== Bos taurus OOEP, Oocyte-expressed protein homolog ==

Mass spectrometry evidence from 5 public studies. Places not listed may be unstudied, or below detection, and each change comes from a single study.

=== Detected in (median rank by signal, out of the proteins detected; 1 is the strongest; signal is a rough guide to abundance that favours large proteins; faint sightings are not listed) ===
* 8-12 cell embryo | no. 150 of 1600 (1 study)
* 4-6 cell embryo | no. 190 of 1600 (1 study)
* blastocyst | no. 230 of 2200 (2 studies, 120 to 330)
* oocytes | no. 130 of 700 (2 studies, 61 to 210)
* embryo | no. 230 of 1700 (1 study)